== RAV2 (Regulator of V-ATPase in vacuolar membrane protein 2), Saccharomyces cerevisiae ==

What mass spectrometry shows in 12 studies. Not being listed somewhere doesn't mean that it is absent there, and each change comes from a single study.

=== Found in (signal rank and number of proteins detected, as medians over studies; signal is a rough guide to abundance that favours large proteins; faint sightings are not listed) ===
* cultured cells	#2500 of 3900 (8 studies, middle half 2300 to 2700)

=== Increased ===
* Saccharomyces cerevisiae chemostat cultures at dilution rate 0.2 per hour; nitrogen limitation (C/N 50) vs carbon limitation: 1.3× (n=2)
* whole-cell homogenate of Saccharomyces cerevisiae (strain SSY122) cells grown in SCD medium; 2 ug/ml tunicamycin (3 h) vs untreated: quantified only in tunicamycin (n=3)

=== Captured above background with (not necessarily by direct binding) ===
* anti-HA pull-downs from Saccharomyces cerevisiae cell lysates; HA-PUB1 mutant N pull-down vs background control pull-down: 2.4× (n=5)
* anti-GFP pull-downs from Saccharomyces cerevisiae cells expressing GFP or GFP-Sgt1; GFP-Sgt1 pull-down vs GFP alone, at 30 °C: 3.6× (n=4)
* anti-GFP pull-downs from Saccharomyces cerevisiae cells expressing GFP or GFP-Sgt1; GFP-Sgt1 pull-down vs GFP alone, after heat shock at 42 °C for 30 min: 3.4× (n=4)